Title: epiF (Lantibiotic epidermin immunity protein F), Staphylococcus aureus

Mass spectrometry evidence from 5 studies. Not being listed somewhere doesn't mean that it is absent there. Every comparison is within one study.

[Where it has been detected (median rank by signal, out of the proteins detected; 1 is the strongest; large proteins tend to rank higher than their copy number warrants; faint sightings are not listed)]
- cultured cells; no. 600 of 1400 (4 studies, 270 to 850)

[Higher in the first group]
- cells of Staphylococcus aureus USA300 LAC grown in TSB; 6 h vs 3 h of growth: 4.6x (n=4)
- cells of Staphylococcus aureus USA300 LAC grown in TSB; 16 h vs 3 h of growth: 21x (n=4)
- Staphylococcus aureus JE2 (MRSA) cultures grown on agar; growth on bovine serum vs growth on BHI: 1.7x (n=5)
- Staphylococcus aureus JE2 (MRSA) cultures grown on agar; growth in milk vs growth on BHI: 4x (n=5)
- Staphylococcus aureus JE2 (MRSA) cultures grown on agar; growth in milk vs growth on bovine serum: 2.4x (n=5)

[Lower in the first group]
- Staphylococcus aureus USA300 Lac (JE2) cells; 6 µM L15 (5 h) vs DMSO: 1.9x (n=4)